era-1 Embryonic mRna (mRNA) Anterior, Caenorhabditis elegans

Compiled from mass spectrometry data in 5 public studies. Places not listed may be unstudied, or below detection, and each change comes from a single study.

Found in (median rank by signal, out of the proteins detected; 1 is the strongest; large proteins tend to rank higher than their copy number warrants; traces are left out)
whole organism; rank 2600 of 4000 (2 studies, 2300 to 2900)

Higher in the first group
day 5 vs day 1 of adulthood, wild type — whole adult C. elegans worms — 5-fold (n=4)
200 µg/mL silica nanoparticles vs water mock control — whole 4-day-old adult Caenorhabditis elegans EG1285 unc-47p::GFP GABAergic reporter worms — 2.8-fold (n=6)
cisplatin (300 ug/ml, 6 h) vs untreated — 1-day-old adult Caenorhabditis elegans wild-type worms — 2-fold (n=4)
cisplatin (300 ug/ml, 6 h) vs untreated, in sek-1 mutants — 1-day-old adult Caenorhabditis elegans sek-1 mutant worms — 1.9-fold (n=4)